# Af1521 macrodomain enrichment of ADP-ribosylated proteins from human HEK293T cells expressing wild-type YFP-PARP14

Human HEK293T cells were transiently transfected with YFP-tagged wild-type PARP14, a mono-ADP-ribosyl transferase that, as this study shows, also carries a macrodomain (macrodomain 1) able to remove ADP-ribose. Lysates were made in the presence of a PARP1/2 inhibitor (olaparib) and a PARG inhibitor to preserve ADP-ribosylation. They were then split between beads carrying the Af1521 macrodomain, an archaeal domain that binds ADP-ribose, and empty control beads. Proteins enriched on Af1521 beads are candidate ADP-ribosylated proteins or their close partners.

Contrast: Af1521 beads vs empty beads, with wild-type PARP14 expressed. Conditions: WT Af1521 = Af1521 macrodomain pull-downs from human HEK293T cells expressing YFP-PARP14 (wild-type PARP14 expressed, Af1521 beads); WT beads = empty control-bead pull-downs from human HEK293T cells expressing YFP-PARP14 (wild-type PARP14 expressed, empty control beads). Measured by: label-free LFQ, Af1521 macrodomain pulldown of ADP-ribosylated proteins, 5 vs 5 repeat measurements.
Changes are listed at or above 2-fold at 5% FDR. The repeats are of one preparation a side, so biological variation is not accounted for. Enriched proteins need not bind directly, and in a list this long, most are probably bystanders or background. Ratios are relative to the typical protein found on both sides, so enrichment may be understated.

Of 2385 proteins tested, 350 were enriched.

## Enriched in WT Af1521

| gene name | protein name | fold change | same direction in |
| --- | --- | --- | --- |
| MLEC | Malectin | 130× | 5/5 |
| DDX28 | Probable ATP-dependent RNA helicase DDX28 | 59× | 5/5 |
| FAM133B | Protein FAM133B | 30× | 5/5 |
| RNF41 | E3 ubiquitin-protein ligase NRDP1 | 26× | 5/5 |
| INF2 | Inverted formin-2 | 26× | 5/5 |
| DIAPH1 | Protein diaphanous homolog 1 | 16× | 5/5 |
| ARL6IP4 | ADP-ribosylation factor-like protein 6-interacting protein 4 | 15× | 5/5 |
| QPCTL | Glutaminyl-peptide cyclotransferase-like protein | 12× | 5/5 |
| BRD2 | Bromodomain-containing protein 2 | 11× | 5/5 |
| NT5C3A | Cytosolic 5'-nucleotidase 3A | 11× | 5/5 |
| PDIA3 | Protein disulfide-isomerase A3 | 9.5× | 5/5 |
| MAP7 | Ensconsin | 8.8× | 5/5 |
| LIG1 | DNA ligase 1 | 8.6× | 5/5 |
| VPS45 | Vacuolar protein sorting-associated protein 45 | 8.1× | 5/5 |
| PPIG | Peptidyl-prolyl cis-trans isomerase G | 7.4× | 5/5 |
| MPP1 | 55 kDa erythrocyte membrane protein | 7.1× | 5/5 |
| HIGD2A | HIG1 domain family member 2A, mitochondrial | 6.4× | 4/4 |
| TOMM5 | Mitochondrial import receptor subunit TOM5 homolog | 6.4× | 3/3 |
| CARNMT1 | Carnosine N-methyltransferase | 5.6× | 5/5 |
| SCO1 | Protein SCO1 homolog, mitochondrial | 5.4× | 5/5 |
| EXD2 | Exonuclease 3'-5' domain-containing protein 2 | 5.4× | 5/5 |
| PNKD | Probable thioesterase PNKD | 5.3× | 5/5 |
| ENAH | Protein enabled homolog | 5.2× | 5/5 |
| CHD1L | Chromodomain-helicase-DNA-binding protein 1-like | 5.1× | 5/5 |
| CIR1 | Corepressor interacting with RBPJ 1 | 5× | 5/5 |
| MT-ATP8 | ATP synthase F(0) complex subunit 8 | 4.9× | 5/5 |
| MAZ | Myc-associated zinc finger protein | 4.6× | 5/5 |
| KATNA1 | Katanin p60 ATPase-containing subunit A1 | 4.5× | 5/5 |
| SEC61B | Protein transport protein Sec61 subunit beta | 4.4× | 5/5 |
| DPM1 | Dolichol-phosphate mannosyltransferase subunit 1 | 4.4× | 5/5 |
| STK24 | Serine/threonine-protein kinase 24 | 4.3× | 5/5 |
| PTPMT1 | Phosphatidylglycerophosphatase and protein-tyrosine phosphatase 1 | 4.3× | 5/5 |
| STK39 | STE20/SPS1-related proline-alanine-rich protein kinase | 4.1× | 5/5 |
| ZNF24 | Zinc finger protein 24 | 4.1× | 5/5 |
| MPG | DNA-3-methyladenine glycosylase | 4× | 5/5 |
| TAF6L | TAF6-like RNA polymerase II p300/CBP-associated factor-associated factor 65 kDa subunit 6L | 4× | 5/5 |
| AMOT | Angiomotin | 4× | 5/5 |
| SRSF2 | Serine/arginine-rich splicing factor 2 | 4× | 5/5 |
| SLC7A5 | Large neutral amino acids transporter small subunit 1 | 4× | 5/5 |
| RBM14 | RNA-binding protein 14 | 3.9× | 5/5 |
| RNPS1 | RNA-binding protein with serine-rich domain 1 | 3.9× | 5/5 |
| RWDD2B | RWD domain-containing protein 2B | 3.8× | 5/5 |
| FKBP5 | Peptidyl-prolyl cis-trans isomerase FKBP5 | 3.8× | 5/5 |
| ATP5MJ | ATP synthase F(0) complex subunit j, mitochondrial | 3.7× | 5/5 |
| HEATR1 | HEAT repeat-containing protein 1 | 3.7× | 5/5 |
| HSPA1B/HSPA1A | Heat shock 70 kDa protein 1B | 3.7× | 5/5 |
| GCLM | Glutamate--cysteine ligase regulatory subunit | 3.7× | 5/5 |
| PKP2 | Plakophilin-2 | 3.5× | 5/5 |
| PARG | Poly(ADP-ribose) glycohydrolase | 3.5× | 5/5 |
| KIF22 | Kinesin-like protein KIF22 | 3.4× | 5/5 |
| HSPA8 | Heat shock cognate 71 kDa protein | 3.4× | 5/5 |
| ATP5MK | ATP synthase F(0) complex subunit k, mitochondrial | 3.4× | 5/5 |
| GMPPA | Mannose-1-phosphate guanylyltransferase regulatory subunit alpha | 3.4× | 5/5 |
| MAP7D3 | MAP7 domain-containing protein 3 | 3.4× | 5/5 |
| AAMDC | Mth938 domain-containing protein | 3.4× | 5/5 |
| SRPRA | Signal recognition particle receptor subunit alpha | 3.3× | 5/5 |
| SUB1 | Activated RNA polymerase II transcriptional coactivator p15 | 3.3× | 5/5 |
| LIG3 | DNA ligase 3 | 3.3× | 5/5 |
| UQCRQ | Cytochrome b-c1 complex subunit 8 | 3.3× | 5/5 |
| CXADR | Coxsackievirus and adenovirus receptor | 3.2× | 5/5 |
| NDUFA4 | Cytochrome c oxidase subunit NDUFA4 | 3.2× | 5/5 |
| MARCKSL1 | MARCKS-related protein | 3.2× | 5/5 |
| NDUFAF3 | NADH dehydrogenase [ubiquinone] 1 alpha subcomplex assembly factor 3 | 3.1× | 5/5 |
| MOCS2 | Molybdopterin synthase catalytic subunit | 3.1× | 5/5 |
| MOCS1 | Molybdenum cofactor biosynthesis protein 1 | 3.1× | 5/5 |
| HNRNPH2 | Heterogeneous nuclear ribonucleoprotein H2 | 3.1× | 5/5 |
| NDUFA11 | NADH dehydrogenase [ubiquinone] 1 alpha subcomplex subunit 11 | 3× | 5/5 |
| MRPS7 | Small ribosomal subunit protein uS7m | 3× | 5/5 |
| ST13/ST13P4/ST13P5 | Hsc70-interacting protein | 3× | 5/5 |
| NDUFS8 | NADH dehydrogenase [ubiquinone] iron-sulfur protein 8, mitochondrial | 3× | 5/5 |
| HLTF | Helicase-like transcription factor | 3× | 5/5 |
| SELENOK | Selenoprotein K | 3× | 4/4 |
| ZCCHC17 | Zinc finger CCHC domain-containing protein 17 | 2.9× | 5/5 |
| TSNAX | Translin-associated protein X | 2.9× | 5/5 |
| RPS19BP1 | Active regulator of SIRT1 | 2.9× | 5/5 |
| GCDH | Glutaryl-CoA dehydrogenase, mitochondrial | 2.9× | 5/5 |
| RRP1 | Ribosomal RNA processing protein 1 homolog A | 2.8× | 4/4 |
| HYOU1 | Hypoxia up-regulated protein 1 | 2.8× | 5/5 |
| TIMM17B | Mitochondrial import inner membrane translocase subunit Tim17-B | 2.8× | 4/4 |
| PDIA6 | Protein disulfide-isomerase A6 | 2.8× | 5/5 |
| JAGN1 | Protein jagunal homolog 1 | 2.8× | 5/5 |
| COX6A1 | Cytochrome c oxidase subunit 6A1, mitochondrial | 2.8× | 5/5 |
| SLC25A11 | Mitochondrial 2-oxoglutarate/malate carrier protein | 2.7× | 5/5 |
| RAP1B/RAP1BL | Ras-related protein Rap-1b | 2.7× | 5/5 |
| SURF4 | Surfeit locus protein 4 | 2.7× | 4/4 |
| TFRC | Transferrin receptor protein 1 | 2.7× | 5/5 |
| CGGBP1 | CGG triplet repeat-binding protein 1 | 2.7× | 5/5 |
| BAG3 | BAG family molecular chaperone regulator 3 | 2.7× | 5/5 |
| VCP | Transitional endoplasmic reticulum ATPase | 2.7× | 5/5 |
| RCC2 | Protein RCC2 | 2.7× | 5/5 |
| VASP | Vasodilator-stimulated phosphoprotein | 2.7× | 5/5 |
| ETFA | Electron transfer flavoprotein subunit alpha, mitochondrial | 2.7× | 5/5 |
| ALKBH5 | RNA demethylase ALKBH5 | 2.6× | 5/5 |
| HSPA9 | Stress-70 protein, mitochondrial | 2.6× | 5/5 |
| BCAP31 | B-cell receptor-associated protein 31 | 2.6× | 5/5 |
| NCKIPSD | NCK-interacting protein with SH3 domain | 2.6× | 5/5 |
| SEC11A | Signal peptidase complex catalytic subunit SEC11A | 2.6× | 5/5 |
| DNAJC19 | Mitochondrial import inner membrane translocase subunit TIM14 | 2.6× | 5/5 |
| PODXL2 | Podocalyxin-like protein 2 | 2.6× | 4/4 |
| RPP30 | Ribonuclease P protein subunit p30 | 2.6× | 5/5 |
| COX20 | Cytochrome c oxidase assembly protein COX20, mitochondrial | 2.6× | 4/4 |
| TMED2 | Transmembrane emp24 domain-containing protein 2 | 2.6× | 5/5 |
| DHRS7B | Dehydrogenase/reductase SDR family member 7B | 2.6× | 5/5 |
| USP4 | Ubiquitin carboxyl-terminal hydrolase 4 | 2.6× | 5/5 |
| PCMT1 | Protein-L-isoaspartate(D-aspartate) O-methyltransferase | 2.5× | 5/5 |
| SMNDC1 | Survival of motor neuron-related-splicing factor 30 | 2.5× | 5/5 |
| SF1 | Splicing factor 1 | 2.5× | 5/5 |
| ATP5MF | ATP synthase F(0) complex subunit f, mitochondrial | 2.5× | 5/5 |
| EARS2 | Nondiscriminating glutamyl-tRNA synthetase EARS2, mitochondrial | 2.5× | 5/5 |
| KIF1A | Kinesin-like protein KIF1A | 2.5× | 5/5 |
| ABCB10 | ATP-binding cassette sub-family B member 10, mitochondrial | 2.5× | 5/5 |
| SUCLG1 | Succinate--CoA ligase [ADP/GDP-forming] subunit alpha, mitochondrial | 2.5× | 5/5 |
| PREB | Guanine nucleotide-exchange factor SEC12 | 2.5× | 5/5 |
| TRIR | Telomerase RNA component interacting RNase | 2.4× | 5/5 |
| ZNF703 | Zinc finger protein 703 | 2.4× | 5/5 |
| HSPA5 | Endoplasmic reticulum chaperone BiP | 2.4× | 5/5 |
| YWHAB | 14-3-3 protein beta/alpha | 2.4× | 5/5 |
| DNAJC11 | DnaJ homolog subfamily C member 11 | 2.4× | 5/5 |
| TUBB4A | Tubulin beta-4A chain | 2.4× | 5/5 |
| RHOA | Transforming protein RhoA | 2.4× | 5/5 |
| TMCO1 | Calcium load-activated calcium channel | 2.4× | 5/5 |
| COMT | Catechol O-methyltransferase | 2.4× | 5/5 |
| XRCC1 | DNA repair protein XRCC1 | 2.4× | 5/5 |
| PATL1 | Protein PAT1 homolog 1 | 2.4× | 5/5 |
| AASDHPPT | L-aminoadipate-semialdehyde dehydrogenase-phosphopantetheinyl transferase | 2.4× | 5/5 |
| MRPL17 | Large ribosomal subunit protein bL17m | 2.4× | 5/5 |
| PPP6R3 | Serine/threonine-protein phosphatase 6 regulatory subunit 3 | 2.3× | 5/5 |
| CUL2 | Cullin-2 | 2.3× | 5/5 |
| CIAPIN1 | Anamorsin | 2.3× | 5/5 |
| ETFB | Electron transfer flavoprotein subunit beta | 2.3× | 5/5 |
| NAPA/NAPB | Alpha-soluble NSF attachment protein | 2.3× | 5/5 |
| PSMD14 | 26S proteasome non-ATPase regulatory subunit 14 | 2.3× | 5/5 |
| CYC1 | Cytochrome c1, heme protein, mitochondrial | 2.3× | 5/5 |
| MAP2K3 | Dual specificity mitogen-activated protein kinase kinase 3 | 2.3× | 5/5 |
| ERGIC1 | Endoplasmic reticulum-Golgi intermediate compartment protein 1 | 2.3× | 5/5 |
| RHOG | Rho-related GTP-binding protein RhoG | 2.3× | 5/5 |
| RRAS2 | Ras-related protein R-Ras2 | 2.3× | 4/4 |
| NUBP2 | Cytosolic Fe-S cluster assembly factor NUBP2 | 2.3× | 5/5 |
| VTI1B | Vesicle transport through interaction with t-SNAREs homolog 1B | 2.3× | 5/5 |
| TSEN15 | tRNA-splicing endonuclease subunit Sen15 | 2.3× | 5/5 |
| ATP5F1C | ATP synthase F(1) complex subunit gamma, mitochondrial | 2.3× | 5/5 |
| DDX49 | Probable ATP-dependent RNA helicase DDX49 | 2.3× | 5/5 |
| MMGT1 | ER membrane protein complex subunit 5 | 2.3× | 5/5 |
| H3-3A | Histone H3.3 | 2.2× | 5/5 |
| DUSP9 | Dual specificity protein phosphatase 9 | 2.2× | 5/5 |
| COX6C | Cytochrome c oxidase subunit 6C | 2.2× | 5/5 |
| ACSL3 | Fatty acid CoA ligase Acsl3 | 2.2× | 5/5 |
| SNRPB2 | U2 small nuclear ribonucleoprotein B'' | 2.2× | 5/5 |
| CDC42EP1 | Cdc42 effector protein 1 | 2.2× | 5/5 |
| AAR2 | Protein AAR2 homolog | 2.2× | 5/5 |
| OTULIN | Ubiquitin thioesterase otulin | 2.2× | 5/5 |
| HMOX2 | Heme oxygenase 2 | 2.2× | 5/5 |
| UPF3B | Regulator of nonsense transcripts 3B | 2.2× | 5/5 |
| TECR | Very-long-chain enoyl-CoA reductase | 2.2× | 5/5 |
| TMEM11 | Transmembrane protein 11, mitochondrial | 2.2× | 5/5 |
| CCAR2 | Cell cycle and apoptosis regulator protein 2 | 2.2× | 5/5 |
| CNN3 | Calponin-3 | 2.2× | 5/5 |
| RNF25 | E3 ubiquitin-protein ligase RNF25 | 2.2× | 5/5 |
| COA3 | Cytochrome c oxidase assembly factor 3 homolog, mitochondrial | 2.2× | 5/5 |
| TFB2M | Dimethyladenosine transferase 2, mitochondrial | 2.2× | 5/5 |
| HSD17B11 | Estradiol 17-beta-dehydrogenase 11 | 2.1× | 5/5 |
| DNAJA3 | DnaJ homolog subfamily A member 3, mitochondrial | 2.1× | 5/5 |
| SREK1 | Splicing regulatory glutamine/lysine-rich protein 1 | 2.1× | 5/5 |
| SHMT2 | Serine hydroxymethyltransferase, mitochondrial | 2.1× | 5/5 |
| PIGS | GPI-anchor transamidase component PIGS | 2.1× | 5/5 |
| SREK1IP1 | Protein SREK1IP1 | 2.1× | 5/5 |
| MT-CO2 | Cytochrome c oxidase subunit 2 | 2.1× | 5/5 |
| FPGS | Folylpolyglutamate synthase, mitochondrial | 2.1× | 5/5 |
| MOGS | Mannosyl-oligosaccharide glucosidase | 2.1× | 5/5 |
| DYNLRB1/DYNLRB2 | Dynein light chain roadblock-type 1 | 2.1× | 5/5 |
| BCS1L | Mitochondrial chaperone BCS1 | 2.1× | 3/3 |
| UBQLN1 | Ubiquilin-1 | 2.1× | 5/5 |
| RP9 | Retinitis pigmentosa 9 protein | 2.1× | 5/5 |
| ABCF3 | ATP-binding cassette sub-family F member 3 | 2.1× | 5/5 |
| ORC2 | Origin recognition complex subunit 2 | 2.1× | 5/5 |
| ANKRD39 | Ankyrin repeat domain-containing protein 39 | 2.1× | 2/2 |
| SPCS1 | Signal peptidase complex subunit 1 | 2.1× | 5/5 |
| SEH1L | Nucleoporin SEH1 | 2.1× | 5/5 |
| MAP7D2 | MAP7 domain-containing protein 2 | 2.1× | 5/5 |
| STAU1 | Double-stranded RNA-binding protein Staufen homolog 1 | 2× | 5/5 |
| TUBB8/TUBB8B/TUBB1 | Tubulin beta-8 chain | 2× | 5/5 |
| CLASP1 | CLIP-associating protein 1 | 2× | 5/5 |
| HNRNPH1 | Heterogeneous nuclear ribonucleoprotein H | 2× | 5/5 |
| GPX1 | Glutathione peroxidase 1 | 2× | 5/5 |
| TIMELESS | Protein timeless homolog | 2× | 5/5 |
| RALA | Ras-related protein Ral-A | 2× | 5/5 |
| HDGF | Hepatoma-derived growth factor | 2× | 5/5 |
| MTCH1 | Mitochondrial carrier homolog 1 | 2× | 5/5 |
| TCEAL4/TCEAL2 | Transcription elongation factor A protein-like 4 | 2× | 5/5 |
| ZC3HAV1L | Zinc finger CCCH-type antiviral protein 1-like | 2× | 5/5 |
| ATP5PO | ATP synthase peripheral stalk subunit OSCP, mitochondrial | 2× | 5/5 |
| ACAD9 | Complex I assembly factor ACAD9, mitochondrial | 2× | 5/5 |
| UBXN1 | UBX domain-containing protein 1 | 2× | 5/5 |
| NDUFAF4 | NADH dehydrogenase [ubiquinone] 1 alpha subcomplex assembly factor 4 | 2× | 5/5 |
| GCAT | 2-amino-3-ketobutyrate coenzyme A ligase, mitochondrial | 2× | 5/5 |
| VAMP7 | Vesicle-associated membrane protein 7 | 2× | 5/5 |
| UBAP2L | Ubiquitin-associated protein 2-like | 2× | 5/5 |

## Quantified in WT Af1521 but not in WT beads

| gene | name | replicates detected |
| --- | --- | --- |
| NSUN4 | 5-cytosine rRNA methyltransferase NSUN4 | 4/5 |
| CHD9/CHD8 | Chromodomain-helicase-DNA-binding protein 9 | 5/5 |
| KHNYN | Protein KHNYN | 5/5 |
| TRAFD1 | TRAF-type zinc finger domain-containing protein 1 | 5/5 |
| KLHDC10 | Kelch domain-containing protein 10 | 5/5 |
| TSPO | Translocator protein | 4/5 |
| ZNRD2 | Protein ZNRD2 | 5/5 |
| MRPL51 | Large ribosomal subunit protein mL51 | 5/5 |
| PPP2R5C | Serine/threonine-protein phosphatase 2A 56 kDa regulatory subunit gamma isoform | 4/5 |
| DTYMK | Thymidylate kinase | 5/5 |
| RPA2 | Replication protein A 32 kDa subunit | 5/5 |
| SDE2 | Splicing regulator SDE2 | 4/5 |
| GTPBP6 | Putative GTP-binding protein 6 | 5/5 |
| STX16 | Syntaxin-16 | 5/5 |
| HIGD1A/HIGD1C | HIG1 domain family member 1A, mitochondrial | 5/5 |
| TMEM223 | Transmembrane protein 223 | 5/5 |
| MPC1 | Mitochondrial pyruvate carrier 1 | 5/5 |
| CNN2 | Calponin-2 | 5/5 |
| DNAJB12 | DnaJ homolog subfamily B member 12 | 5/5 |
| NIPSNAP2 | Protein NipSnap homolog 2 | 4/5 |
| UQCC5 | Ubiquinol-cytochrome c reductase complex assembly factor 5 | 4/5 |
| TMEM205 | Transmembrane protein 205 | 5/5 |
| TFCP2 | Alpha-globin transcription factor CP2 | 5/5 |
| PAAF1 | Proteasomal ATPase-associated factor 1 | 5/5 |
| TM9SF3 | Transmembrane 9 superfamily member 3 | 5/5 |
| BRD4/BRD3 | Bromodomain-containing protein 4 | 5/5 |
| STXBP4 | Syntaxin-binding protein 4 | 5/5 |
| TTK | Dual specificity protein kinase TTK | 5/5 |
| TICAM2/TMED7 | TIR domain-containing adapter molecule 2 | 4/5 |
| FAM50A | Protein FAM50A | 5/5 |
| RNF113A | E3 ubiquitin-protein ligase RNF113A | 5/5 |
| NDUFB8 | NADH dehydrogenase [ubiquinone] 1 beta subcomplex subunit 8, mitochondrial | 4/5 |
| GLUD1/GLUD2 | Glutamate dehydrogenase 1, mitochondrial | 5/5 |
| DIPK2A | Divergent protein kinase domain 2A | 5/5 |
| THEM6 | Protein THEM6 | 5/5 |
| NDUFAB1 | Acyl carrier protein, mitochondrial | 4/5 |
| SLC25A32 | Solute carrier family 25 member 32 | 4/5 |
| TNKS2 | Poly [ADP-ribose] polymerase tankyrase-2 | 5/5 |
| APLF | Aprataxin and PNK-like factor | 5/5 |
| PDK3 | [Pyruvate dehydrogenase (acetyl-transferring)] kinase isozyme 3, mitochondrial | 4/5 |
| HNRNPDL | Heterogeneous nuclear ribonucleoprotein D-like | 5/5 |
| C9orf40 | Uncharacterized protein C9orf40 | 4/5 |
| APMAP | Adipocyte plasma membrane-associated protein | 5/5 |
| RAF1 | RAF proto-oncogene serine/threonine-protein kinase | 5/5 |
| MTFP1 | Mitochondrial fission process protein 1 | 4/5 |
| TIMM13 | Mitochondrial import inner membrane translocase subunit Tim13 | 4/5 |
| RTKN | Rhotekin | 4/5 |
| NUP107 | Nuclear pore complex protein Nup107 | 4/5 |
| ISCU | Iron-sulfur cluster assembly enzyme ISCU | 5/5 |
| UFL1 | E3 UFM1-protein ligase 1 | 5/5 |
| NAA40 | N-alpha-acetyltransferase 40 | 5/5 |
| ARMCX3 | Armadillo repeat-containing X-linked protein 3 | 5/5 |
| NUP85 | Nuclear pore complex protein Nup85 | 5/5 |
| OGFOD3 | 2-oxoglutarate and iron-dependent oxygenase domain-containing protein 3 | 4/5 |
| BET1 | BET1 homolog | 5/5 |
| SLC25A12 | Electrogenic aspartate/glutamate antiporter SLC25A12, mitochondrial | 4/5 |
| RAB4A | Ras-related protein Rab-4A | 4/5 |
| SH3PXD2B | SH3 and PX domain-containing protein 2B | 5/5 |
| C1orf174 | UPF0688 protein C1orf174 | 5/5 |
| GPD2 | Glycerol-3-phosphate dehydrogenase, mitochondrial | 5/5 |
| LDLRAP1 | Low density lipoprotein receptor adapter protein 1 | 5/5 |
| RPP38 | Ribonuclease P protein subunit p38 | 5/5 |
| CASP7 | Caspase-7 | 5/5 |
| TMTC3 | Protein O-mannosyl-transferase TMTC3 | 4/5 |
| MSI1 | RNA-binding protein Musashi homolog 1 | 5/5 |
| DNAJB11 | DnaJ homolog subfamily B member 11 | 4/5 |
| HSCB | Iron-sulfur cluster co-chaperone protein HscB | 4/5 |
| ACOT8 | Acyl-coenzyme A thioesterase 8 | 4/5 |
| SPC25 | Kinetochore protein Spc25 | 4/5 |
| TBK1 | Serine/threonine-protein kinase TBK1 | 5/5 |
| RPE/RPEL1 | Ribulose-phosphate 3-epimerase | 5/5 |
| LEMD3 | Inner nuclear membrane protein Man1 | 4/5 |
| YWHAG | 14-3-3 protein gamma | 5/5 |
| GOLM1 | Golgi membrane protein 1 | 4/5 |
| LMAN2L | VIP36-like protein | 4/5 |
| SEC23B | Protein transport protein Sec23B | 5/5 |
| EEF1AKMT4/EEF1AKMT4-ECE2 | EEF1A lysine methyltransferase 4 | 5/5 |
| DARS2 | Aspartate--tRNA ligase, mitochondrial | 4/5 |
| RHOT2 | Mitochondrial Rho GTPase 2 | 4/5 |
| TEKTL1 | Tektin-like protein 1 | 4/5 |
| VGLL4 | Transcription cofactor vestigial-like protein 4 | 5/5 |
| MRPL24 | Large ribosomal subunit protein uL24m | 5/5 |
| NFATC2IP | NFATC2-interacting protein | 5/5 |
| DCP1B | mRNA-decapping enzyme 1B | 5/5 |
| ITPK1 | Inositol-tetrakisphosphate 1-kinase | 4/5 |
| TACO1 | Translational activator of cytochrome c oxidase 1 | 4/5 |
| MORF4L1 | Mortality factor 4-like protein 1 | 4/5 |
| MYO1B | Unconventional myosin-Ib | 5/5 |
| SFXN2 | Sideroflexin-2 | 5/5 |
| DHX35 | Probable ATP-dependent RNA helicase DHX35 | 5/5 |
| POLRMT | DNA-directed RNA polymerase, mitochondrial | 5/5 |
| SLC37A4 | Glucose-6-phosphate exchanger SLC37A4 | 4/5 |
| ACSL1 | Long-chain-fatty-acid--CoA ligase 1 | 5/5 |
| PON2 | Serum paraoxonase/arylesterase 2 | 5/5 |
| GNB2/GNB4 | Guanine nucleotide-binding protein G(I)/G(S)/G(T) subunit beta-2 | 4/5 |
| MRPL22 | Large ribosomal subunit protein uL22m | 5/5 |
| HMOX1 | Heme oxygenase 1 | 5/5 |
| PSRC1 | Proline/serine-rich coiled-coil protein 1 | 5/5 |
| CDK5RAP1 | Mitochondrial tRNA methylthiotransferase CDK5RAP1 | 5/5 |
| HOXA10/HOXA9/HOXD10/… | Homeobox protein Hox-A10 | 4/5 |
| PCMTD2 | Protein-L-isoaspartate O-methyltransferase domain-containing protein 2 | 4/5 |
| C15orf39 | Uncharacterized protein C15orf39 | 5/5 |
| TBCC | Tubulin-specific chaperone C | 5/5 |
| USP15 | Ubiquitin carboxyl-terminal hydrolase 15 | 5/5 |
| EMC10 | ER membrane protein complex subunit 10 | 4/5 |
| GEMIN7 | Gem-associated protein 7 | 4/5 |
| TOLLIP | Toll-interacting protein | 5/5 |
| PDHX | Pyruvate dehydrogenase protein X component, mitochondrial | 5/5 |
| RBM5 | RNA-binding protein 5 | 4/5 |
| COX11 | Cytochrome c oxidase assembly protein COX11, mitochondrial | 5/5 |
| BCL10 | B-cell lymphoma/leukemia 10 | 5/5 |
| PIH1D1 | PIH1 domain-containing protein 1 | 5/5 |
| CTU1 | Cytoplasmic tRNA 2-thiolation protein 1 | 5/5 |
| BTAF1 | TATA-binding protein-associated factor 172 | 5/5 |
| SELENOT | Thioredoxin reductase-like selenoprotein T | 4/5 |
| RETREG3 | Reticulophagy regulator 3 | 5/5 |
| DAZAP1 | DAZ-associated protein 1 | 4/5 |
| MTFMT | Methionyl-tRNA formyltransferase, mitochondrial | 5/5 |
| FAM168A | Protein FAM168A | 4/5 |
| HECTD1 | E3 ubiquitin-protein ligase HECTD1 | 5/5 |
| RPTOR | Regulatory-associated protein of mTOR | 5/5 |
| MLF2 | Myeloid leukemia factor 2 | 5/5 |
| NDUFAF6 | NADH dehydrogenase (ubiquinone) complex I, assembly factor 6 | 4/5 |
| KIFC1 | Kinesin-like protein KIFC1 | 5/5 |
| HAUS3 | HAUS augmin-like complex subunit 3 | 4/5 |
| CTTNBP2NL | CTTNBP2 N-terminal-like protein | 5/5 |
| FBXO44 | F-box only protein 44 | 5/5 |
| PSMB1 | Proteasome subunit beta type-1 | 4/5 |
| ARHGAP19 | Rho GTPase-activating protein 19 | 5/5 |
| MEN1 | Menin | 4/5 |
| POLR2C | DNA-directed RNA polymerase II subunit RPB3 | 4/5 |
| RB1 | Retinoblastoma-associated protein | 4/5 |
| HECTD3 | E3 ubiquitin-protein ligase HECTD3 | 5/5 |
| GNA11/GNA14 | Guanine nucleotide-binding protein subunit alpha-11 | 5/5 |
| GOLPH3/GOLPH3L | Golgi phosphoprotein 3 | 4/5 |
| IGF2BP2 | Insulin-like growth factor 2 mRNA-binding protein 2 | 4/5 |
| POMK | Protein O-mannose kinase | 5/5 |
| TTI1 | TELO2-interacting protein 1 homolog | 4/5 |
| FBXO21 | F-box only protein 21 | 5/5 |
| SDHAF3 | Succinate dehydrogenase assembly factor 3, mitochondrial | 4/5 |
| PIGT | GPI-anchor transamidase component PIGT | 5/5 |
| ZNF655 | Zinc finger protein 655 | 4/5 |
| PALS1 | Protein PALS1 | 5/5 |
| N4BP1 | NEDD4-binding protein 1 | 5/5 |
| FDFT1 | Squalene synthase | 4/5 |
| HEATR6 | HEAT repeat-containing protein 6 | 5/5 |
| SLC4A7 | Sodium bicarbonate cotransporter 3 | 4/5 |
| ERGIC2 | Endoplasmic reticulum-Golgi intermediate compartment protein 2 | 4/5 |
| VPS25 | Vacuolar protein-sorting-associated protein 25 | 5/5 |
| INTS4 | Integrator complex subunit 4 | 4/5 |
| ATP6V1F | V-type proton ATPase subunit F | 5/5 |
| SPTLC2 | Serine palmitoyltransferase 2 | 4/5 |
| ISOC1 | Isochorismatase domain-containing protein 1 | 5/5 |

Enriched proteins include several ER residents (malectin, PDIA3, SEC61B, BCAP31) and DNA replication and repair factors such as DNA ligase 1, RPA2 and CHD1L, which itself carries an ADP-ribose-binding macrodomain. Because the pull-down captures protein complexes, some enriched proteins may bind modified partners or ADP-ribose rather than being modified themselves. Histone and ribosomal proteins tend to be lower on Af1521 beads than on empty beads. The five replicates per group are technical replicates.